# Arabidopsis thaliana FPG1 (Formamidopyrimidine-DNA glycosylase) [O80358]

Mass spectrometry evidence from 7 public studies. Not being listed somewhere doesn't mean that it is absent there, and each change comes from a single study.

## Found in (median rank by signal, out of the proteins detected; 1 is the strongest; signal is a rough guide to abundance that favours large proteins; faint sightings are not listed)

* seed  no. 5000 of 7800 (1 study)
* whole plant  no. 7200 of 10000 (1 study)

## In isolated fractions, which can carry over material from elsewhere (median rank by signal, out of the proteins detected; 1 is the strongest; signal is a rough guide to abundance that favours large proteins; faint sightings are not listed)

* shoot, thylakoids  no. 430 of 2600 (1 study)

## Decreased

* Cvi-0 vs Col-0, imbibed seeds, monosomal fraction [seeds of Arabidopsis thaliana accession Cvi-0 vs seeds of Arabidopsis thaliana accession Col-0]: 6.5-fold (n=3)
* light-grown vs dark-grown [Arabidopsis thaliana cell suspension cultures]: 2.9-fold (n=4)
* nitrogen starvation vs control with nitrogen [Arabidopsis thaliana Col-0 plants]: quantified only in control (n=4)
* nitrogen starvation vs control with nitrogen, in atg7 knockout [Arabidopsis thaliana plants]: quantified only in atg7 control (n=4)
* nitrogen starvation vs control with nitrogen, in atg8 nine-gene mutant [Arabidopsis thaliana plants]: quantified only in atg8 control (n=4)

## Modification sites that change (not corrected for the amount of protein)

* S344 phosphorylation (O80358): phosphate vs phosphite [Arabidopsis thaliana suspension cell cultures]: 3.6-fold lower (n=3)
* S351 phosphorylation (O80358): phosphate vs phosphate-starved [Arabidopsis thaliana suspension cell cultures]: 2.1-fold lower (n=4)
* S351 phosphorylation (O80358): phosphate vs phosphite [Arabidopsis thaliana suspension cell cultures]: 2.7-fold lower (n=3)